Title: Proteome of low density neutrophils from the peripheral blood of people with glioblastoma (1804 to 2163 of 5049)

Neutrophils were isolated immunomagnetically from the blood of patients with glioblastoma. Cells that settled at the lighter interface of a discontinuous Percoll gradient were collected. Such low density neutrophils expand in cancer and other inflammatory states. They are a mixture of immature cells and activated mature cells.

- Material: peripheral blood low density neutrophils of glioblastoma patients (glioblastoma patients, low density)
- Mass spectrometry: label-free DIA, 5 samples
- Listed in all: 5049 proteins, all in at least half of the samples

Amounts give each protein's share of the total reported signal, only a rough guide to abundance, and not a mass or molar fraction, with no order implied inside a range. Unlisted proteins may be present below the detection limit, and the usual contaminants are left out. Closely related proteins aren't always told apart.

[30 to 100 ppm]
Costars family protein ABRACL (ABRACL); BRISC complex subunit Abraxas 2 (ABRAXAS2); Complex I assembly factor ACAD9, mitochondrial (ACAD9); Acyl-coenzyme A thioesterase 9, mitochondrial (ACOT9); Acetyl-coenzyme A synthetase, cytoplasmic (ACSS2); Adenosine deaminase 2 (ADA2); ADP-ribosylhydrolase ARH3 (ADPRS); AH receptor-interacting protein (AIP).
GTP:AMP phosphotransferase AK3, mitochondrial (AK3); Rho guanine nucleotide exchange factor 7 (ARHGEF7); Actin-related protein 2/3 complex subunit 1A (ARPC1A); Isoaspartyl peptidase/L-asparaginase (ASRGL1); ATPase family AAA domain-containing protein 3A (ATAD3A); ATP synthase peripheral stalk subunit b, mitochondrial (ATP5PB); Tyrosine-protein kinase BAZ1B (BAZ1B); Calpain-7 (CAPN7).
Caprin-1 (CAPRIN1); Membrane cofactor protein (CD46); Inhibitor of nuclear factor kappa-B kinase subunit alpha (CHUK); CDGSH iron-sulfur domain-containing protein 2 (CISD2); C-type lectin domain family 5 member A (CLEC5A); N-acylneuraminate cytidylyltransferase (CMAS); CCR4-NOT transcription complex subunit 1 (CNOT1); Procollagen galactosyltransferase 1 (COLGALT1).
COP9 signalosome complex subunit 6 (COPS6); EF-hand calcium-binding domain-containing protein 4B (CRACR2A); Cytochrome b5 reductase 4 (CYB5R4); Cytochrome c (CYCS); m7GpppX diphosphatase (DCPS); ATP-dependent RNA helicase DDX3X (DDX3X); Neutrophil defensin 3 (DEFA3); DENN domain-containing protein 10 (DENND10).
Diacylglycerol kinase zeta (DGKZ); Disco-interacting protein 2 homolog A (DIP2A); DmX-like protein 2 (DMXL2); DnaJ homolog subfamily A member 1 (DNAJA1); Endothelial differentiation-related factor 1 (EDF1); Eukaryotic translation initiation factor 4 gamma 1 (EIF4G1); Eukaryotic translation initiation factor 5B (EIF5B); Echinoderm microtubule-associated protein-like 3 (EML3).
Protein 4.1 (EPB41); Electron transfer flavoprotein-ubiquinone oxidoreductase, mitochondrial (ETFDH); Protein FAM98B (FAM98B); Phenylalanine--tRNA ligase alpha subunit (FARSA); Peptidyl-prolyl cis-trans isomerase FKBP4 (FKBP4); Protein farnesyltransferase/geranylgeranyltransferase type-1 subunit alpha (FNTA); Gamma-aminobutyric acid receptor-associated protein-like 2 (GABARAPL2); Glutamate--cysteine ligase catalytic subunit (GCLC).
GTPase IMAP family member 4 (GIMAP4); Golgi apparatus protein 1 (GLG1); Glycolipid transfer protein (GLTP); Glia maturation factor beta (GMFB); Golgin subfamily A member 7 (GOLGA7); GPI-anchor transamidase component GPAA1 (GPAA1); Hydroxyacyl-coenzyme A dehydrogenase, mitochondrial (HADH); Non-histone chromosomal protein HMG-14 (HMGN1).
Heterogeneous nuclear ribonucleoprotein L-like (HNRNPLL); Inhibitor of nuclear factor kappa-B kinase subunit beta (IKBKB); Interleukin-18 (IL18); Inositol polyphosphate 1-phosphatase (INPP1); Importin-9 (IPO9); Integrin alpha-6 (ITGA6); Inter-alpha-trypsin inhibitor heavy chain H4 (ITIH4); Tyrosine-protein kinase JAK2 (JAK2).
Kinesin-like protein KIF13A (KIF13A); Kinesin-like protein KIF21B (KIF21B); Leucyl-cystinyl aminopeptidase (LNPEP); Leucine-rich PPR motif-containing protein, mitochondrial (LRPPRC); Leucine-rich repeat-containing protein 25 (LRRC25); Protein LZIC (LZIC); Microtubule-actin cross-linking factor 1, isoforms 1/2/3/4/5 (MACF1); Mitogen-activated protein kinase kinase kinase 3 (MAP3K3).
MAP kinase-activated protein kinase 3 (MAPKAPK3); DNA replication licensing factor MCM2 (MCM2); DNA replication licensing factor MCM3 (MCM3); Calcium uniporter protein, mitochondrial (MCU); Microfibrillar-associated protein 1 (MFAP1); 55 kDa erythrocyte membrane protein (MPP1); Double-strand break repair protein MRE11 (MRE11); Nuclear cap-binding protein subunit 1 (NCBP1).
Cytoplasmic protein NCK2 (NCK2); Serine/threonine-protein kinase Nek7 (NEK7); Nuclear pore complex protein Nup107 (NUP107); Nuclear pore complex protein Nup133 (NUP133); Nuclear pore complex protein Nup98-Nup96 (NUP98); Opioid growth factor receptor (OGFR); 5-oxoprolinase (OPLAH); Alpha-1-acid glycoprotein 2 (ORM2).
Pre-B-cell leukemia transcription factor-interacting protein 1 (PBXIP1); Choline-phosphate cytidylyltransferase A (PCYT1A); Inactive phospholipase C-like protein 2 (PLCL2); Pinin (PNN); Protein phosphatase methylesterase 1 (PPME1); Protein phosphatase 1 regulatory subunit 21 (PPP1R21); Protein phosphatase 1 regulatory subunit 3D (PPP1R3D); Serine/threonine-protein phosphatase 5 (PPP5C).
Phosphoribosyl pyrophosphate synthase-associated protein 2 (PRPSAP2); PX domain-containing protein kinase-like protein (PXK); Ras-related protein Rab-35 (RAB35); Ras-related protein Rab-43 (RAB43); Ras-related protein Rab-5A (RAB5A); Ras-related protein Rap-2b (RAP2B); Rap guanine nucleotide exchange factor 6 (RAPGEF6); Ras GTPase-activating protein 2 (RASA2).
RNA-binding protein 8A (RBM8A); Refilin-B (RFLNB); Antiviral innate immune response receptor RIG-I (RIGI); E3 ubiquitin-protein ligase BRE1A (RNF20); Large ribosomal subunit protein uL5 (RPL11); Large ribosomal subunit protein eL28 (RPL28); Large ribosomal subunit protein eL32 (RPL32); Large ribosomal subunit protein eL34 (RPL34).
Large ribosomal subunit protein eL33 (RPL35A); Protein transport protein Sec16A (SEC16A); Splicing factor 1 (SF1); Endophilin-B1 (SH3GLB1); Paired amphipathic helix protein Sin3a (SIN3A); Signal-regulatory protein beta-1 (SIRPB1); NAD-dependent protein deacetylase sirtuin-7 (SIRT7); U5 small nuclear ribonucleoprotein 40 kDa protein (SNRNP40).
Small nuclear ribonucleoprotein Sm D1 (SNRPD1); Sorting nexin-17 (SNX17); Spartin (SPART); Maspardin (SPG21); Signal recognition particle subunit SRP54 (SRP54); SRSF protein kinase 2 (SRPK2); Serine/arginine-rich splicing factor 9 (SRSF9); Protein phosphatase Slingshot homolog 3 (SSH3).
Syntaxin-binding protein 3 (STXBP3); Sushi domain-containing protein 3 (SUSD3); Serine/threonine-protein kinase TAO1 (TAOK1); Transmembrane protein 205 (TMEM205); Trafficking protein particle complex subunit 4 (TRAPPC4); Trafficking protein particle complex subunit 9 (TRAPPC9); TRIO and F-actin-binding protein (TRIOBP); Tuberin (TSC2).
Tubulin gamma-1 chain (TUBG1); Ubiquitin carboxyl-terminal hydrolase 25 (USP25); Vacuolar protein sorting-associated protein 4A (VPS4A); Zinc finger CCCH-type antiviral protein 1 (ZC3HAV1); CAAX prenyl protease 1 homolog (ZMPSTE24).

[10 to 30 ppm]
AP2-associated protein kinase 1 (AAK1); Phosphatidylserine lipase ABHD16A (ABHD16A); Active breakpoint cluster region-related protein (ABR); Lysosomal acid phosphatase (ACP2); Adenosine deaminase (ADA); Adenosylhomocysteinase 3 (AHCYL2); Aminoacyl tRNA synthase complex-interacting multifunctional protein 2 (AIMP2); A-kinase anchor protein 13 (AKAP13); Aldehyde dehydrogenase family 3 member A2 (ALDH3A2); Alpha-1,2-mannosyltransferase ALG9 (ALG9); Anthrax toxin receptor 2 (ANTXR2); Serine/threonine-protein kinase A-Raf (ARAF); ADP-ribosylation factor-like protein 8A (ARL8A); Armadillo repeat-containing protein 8 (ARMC8); Arrestin domain-containing protein 1 (ARRDC1); ATP synthase F(0) complex subunit e, mitochondrial (ATP5ME); Probable phospholipid-transporting ATPase IM (ATP8B4); BRISC and BRCA1-A complex member 2 (BABAM2); Large proline-rich protein BAG6 (BAG6); D-beta-hydroxybutyrate dehydrogenase, mitochondrial (BDH1).
Transcription factor BTF3 homolog 4 (BTF3L4); Coiled-coil and C2 domain-containing protein 1A (CC2D1A); CD48 antigen (CD48); CDK5 regulatory subunit-associated protein 3 (CDK5RAP3); CDKN2A-interacting protein (CDKN2AIP); CCAAT/enhancer-binding protein beta (CEBPB); Liver carboxylesterase 1 (CES1); MICOS complex subunit MIC19 (CHCHD3); Chitinase domain-containing protein 1 (CHID1); Choline/ethanolamine kinase (CHKB); Charged multivesicular body protein 3 (CHMP3); Probable cytosolic iron-sulfur protein assembly protein CIAO1 (CIAO1); Coatomer subunit epsilon (COPE); COP9 signalosome complex subunit 3 (COPS3); Coatomer subunit zeta-1 (COPZ1); Cytochrome c oxidase subunit 5B, mitochondrial (COX5B); Cleavage and polyadenylation specificity factor subunit 1 (CPSF1); Cleavage and polyadenylation specificity factor subunit 7 (CPSF7); Lambda-crystallin homolog (CRYL1); Cold shock domain-containing protein E1 (CSDE1).
C-terminal-binding protein 1 (CTBP1); RNA polymerase-associated protein CTR9 homolog (CTR9); Cullin-1 (CUL1); Cullin-4A (CUL4A); Copper homeostasis protein cutC homolog (CUTC); C-X-C chemokine receptor type 1 (CXCR1); Death-associated protein kinase 2 (DAPK2); Aspartate--tRNA ligase, mitochondrial (DARS2); Deoxycytidine kinase (DCK); N(G),N(G)-dimethylarginine dimethylaminohydrolase 1 (DDAH1); Density-regulated protein (DENR); Exosome complex exonuclease RRP44 (DIS3); Dihydrolipoyllysine-residue acetyltransferase component of pyruvate dehydrogenase complex, mitochondrial (DLAT); Dihydrolipoyllysine-residue succinyltransferase component of 2-oxoglutarate dehydrogenase complex, mitochondrial (DLST); Aspartyl aminopeptidase (DNPEP); Dipeptidyl peptidase 9 (DPP9); Destrin (DSTN); Enhancer of mRNA-decapping protein 4 (EDC4); Eukaryotic translation initiation factor 1 (EIF1); Eukaryotic translation initiation factor 3 subunit G (EIF3G).
Eukaryotic translation initiation factor 4 gamma 3 (EIF4G3); ELMO domain-containing protein 2 (ELMOD2); Bis(5'-adenosyl)-triphosphatase ENPP4 (ENPP4); Alpha-endosulfine (ENSA); Ectonucleoside triphosphate diphosphohydrolase 1 (ENTPD1); Endoplasmic reticulum metallopeptidase 1 (ERMP1); Exocyst complex component 8 (EXOC8); Junctional adhesion molecule A (F11R); Coagulation factor V (F5); Protein FAM114A2 (FAM114A2); High affinity immunoglobulin epsilon receptor subunit gamma (FCER1G); FHF complex subunit HOOK interacting protein 2A (FHIP2A); Galactocerebrosidase (GALC); Galactose mutarotase (GALM); Polypeptide N-acetylgalactosaminyltransferase 2 (GALNT2); Golgi-specific brefeldin A-resistance guanine nucleotide exchange factor 1 (GBF1); ADP-ribosylation factor-binding protein GGA3 (GGA3); Glutaredoxin-3 (GLRX3); GDP-mannose 4,6 dehydratase (GMDS); Guanine nucleotide-binding protein subunit beta-4 (GNB4).
Hepatoma-derived growth factor-related protein 2 (HDGFL2); Haloacid dehalogenase-like hydrolase domain-containing protein 2 (HDHD2); HEAT repeat-containing protein 5B (HEATR5B); Heme oxygenase 2 (HMOX2); Heterogeneous nuclear ribonucleoprotein D-like (HNRNPDL); Hippocalcin-like protein 1 (HPCAL1); Immunoglobulin heavy constant alpha 2 (IGHA2); NF-kappa-B essential modulator (IKBKG); Inositol 1,4,5-triphosphate receptor associated 2 (IRAG2); Interleukin-1 receptor-associated kinase 4 (IRAK4); Interferon regulatory factor 3 (IRF3); Integrin alpha-9 (ITGA9); Lysine-specific demethylase 3B (KDM3B); Uncharacterized protein KIAA0513 (KIAA0513); Serine beta-lactamase-like protein LACTB, mitochondrial (LACTB); Lon protease homolog, mitochondrial (LONP1); Acyl-CoA:lysophosphatidylglycerol acyltransferase 1 (LPGAT1); Leucine-rich repeat-containing protein 47 (LRRC47); U6 snRNA-associated Sm-like protein LSm3 (LSM3); U6 snRNA-associated Sm-like protein LSm8 (LSM8).
Dual specificity mitogen-activated protein kinase kinase 4 (MAP2K4); Microtubule-associated protein RP/EB family member 3 (MAPRE3); Microtubule-associated serine/threonine-protein kinase 3 (MAST3); DNA replication licensing factor MCM6 (MCM6); LRP chaperone MESD (MESD); Glutathione S-transferase 3, mitochondrial (MGST3); Mannose-P-dolichol utilization defect 1 protein (MPDU1); Maestro heat-like repeat-containing protein family member 1 (MROH1); Serine/threonine-protein kinase mTOR (MTOR); c-Myc-binding protein (MYCBP); BOS complex subunit NCLN (NCLN); Cytochrome c oxidase subunit NDUFA4 (NDUFA4); Ninein (NIN); Nipped-B-like protein (NIPBL); RNA cytosine C(5)-methyltransferase NSUN2 (NSUN2); Bis(5'-nucleosyl)-tetraphosphatase [asymmetrical] (NUDT2); Nuclear pore glycoprotein p62 (NUP62); Nuclear transport factor 2 (NUTF2); Nuclear RNA export factor 1 (NXF1); Proteasomal ATPase-associated factor 1 (PAAF1).
Platelet-activating factor acetylhydrolase IB subunit alpha2 (PAFAH1B2); Bifunctional 3'-phosphoadenosine 5'-phosphosulfate synthase 2 (PAPSS2); Protein polybromo-1 (PBRM1); Pterin-4-alpha-carbinolamine dehydratase (PCBD1); [Pyruvate dehydrogenase (acetyl-transferring)] kinase isozyme 3, mitochondrial (PDK3); Peroxisomal trans-2-enoyl-CoA reductase (PECR); Geranylgeranyl transferase type-1 subunit beta (PGGT1B); Phosphatidylinositol 3-kinase catalytic subunit type 3 (PIK3C3); Inorganic pyrophosphatase 2, mitochondrial (PPA2); Phostensin (PPP1R18); Serine/threonine-protein phosphatase 6 regulatory subunit 3 (PPP6R3); cAMP-dependent protein kinase catalytic subunit alpha (PRKACA); Serine/threonine-protein kinase PRP4 homolog (PRP4K); U4/U6 small nuclear ribonucleoprotein Prp4 (PRPF4); PC4 and SFRS1-interacting protein (PSIP1); 26S proteasome non-ATPase regulatory subunit 10 (PSMD10); Proteasome inhibitor PI31 subunit (PSMF1); Prostaglandin reductase 1 (PTGR1); Prothymosin alpha (PTMA); Dihydropteridine reductase (QDPR).
Ras-related protein Rab-4A (RAB4A); Geranylgeranyl transferase type-2 subunit alpha (RABGGTA); mRNA export factor RAE1 (RAE1); Rap1 GTPase-activating protein 2 (RAP1GAP2); Ras association domain-containing protein 5 (RASSF5); Retinoblastoma-associated protein (RB1); Recombining binding protein suppressor of hairless (RBPJ); Transcription factor p65 (RELA); Mitochondrial Rho GTPase 2 (RHOT2); Chaperone Ric-8A (RIC8A); Regulator of microtubule dynamics protein 1 (RMDN1); 2-5A-dependent ribonuclease (RNASEL); E3 ubiquitin-protein ligase BRE1B (RNF40); Large ribosomal subunit protein eL27 (RPL27); Small ribosomal subunit protein uS19 (RPS15); Small ribosomal subunit protein eS24 (RPS24); Small ribosomal subunit protein eS28 (RPS28); RNA 3'-terminal phosphate cyclase (RTCA); RNA transcription, translation and transport factor protein (RTRAF); Myotubularin-related protein 5 (SBF1).
Secernin-1 (SCRN1); Protein transport protein Sec61 subunit alpha isoform 1 (SEC61A1); L-selectin (SELL); Selenide, water dikinase 1 (SEPHS1); Sideroflexin-1 (SFXN1); Endophilin-B2 (SH3GLB2); Serine hydroxymethyltransferase, mitochondrial (SHMT2); NAD-dependent protein deacylase sirtuin-5, mitochondrial (SIRT5); Superkiller complex protein 2 (SKIC2); Electrogenic aspartate/glutamate antiporter SLC25A12, mitochondrial (SLC25A12); Choline transporter-like protein 1 (SLC44A1); SWI/SNF-related matrix-associated actin-dependent regulator of chromatin subfamily E member 1 (SMARCE1); WD40 repeat-containing protein SMU1 (SMU1); SNARE-associated protein Snapin (SNAPIN); Sorting nexin-12 (SNX12); C-Jun-amino-terminal kinase-interacting protein 4 (SPAG9); Transcription factor PU.1 (SPI1); Signal recognition particle subunit SRP68 (SRP68); Serine/arginine-rich splicing factor 4 (SRSF4); Signal transducer and activator of transcription 5B (STAT5B).
Serine/threonine-protein kinase 24 (STK24); Serine/threonine-protein kinase 38-like (STK38L); Succinate--CoA ligase [ADP-forming] subunit beta, mitochondrial (SUCLA2); Synaptogyrin-1 (SYNGR1); TATA-binding protein-associated factor 2N (TAF15); Tapasin-related protein (TAPBPL); TBC1 domain family member 9B (TBC1D9B); Tectonin beta-propeller repeat-containing protein 2 (TECPR2); Transcription factor A, mitochondrial (TFAM); THO complex subunit 2 (THOC2); Thimet oligopeptidase (THOP1); Translation machinery-associated protein 7 (TMA7); Transmembrane channel-like protein 6 (TMC6); Transmembrane emp24 domain-containing protein 2 (TMED2); Thymosin beta-4 (TMSB4X); Protein disulfide-isomerase TMX3 (TMX3); Thiopurine S-methyltransferase (TPMT); Trafficking protein particle complex subunit 3 (TRAPPC3); CCA tRNA nucleotidyltransferase 1, mitochondrial (TRNT1); Tetratricopeptide repeat protein 1 (TTC1).
Tubulin alpha-3C chain (TUBA3C/TUBA3D); Tubulin beta-2A chain (TUBB2A/TUBB2B); Gamma-tubulin complex component 3 (TUBGCP3); U2 snRNP-associated SURP motif-containing protein (U2SURP); Ubiquitin-like modifier-activating enzyme 5 (UBA5); (E3-independent) E2 ubiquitin-conjugating enzyme (UBE2O); Ubiquitin carboxyl-terminal hydrolase 48 (USP48); Ubiquitin carboxyl-terminal hydrolase 8 (USP8); Guanine nucleotide exchange factor VAV3 (VAV3); Prefoldin subunit 3 (VBP1); Deubiquitinating protein VCPIP1 (VCPIP1); Vitamin K epoxide reductase complex subunit 1 (VKORC1); Vitamin K epoxide reductase complex subunit 1-like protein 1 (VKORC1L1); Vacuolar protein-sorting-associated protein 25 (VPS25); Vacuolar protein sorting-associated protein 28 homolog (VPS28); Vacuolar protein-sorting-associated protein 36 (VPS36); WD repeat-containing protein 11 (WDR11); WD repeat-containing protein 37 (WDR37); Exportin-6 (XPO6).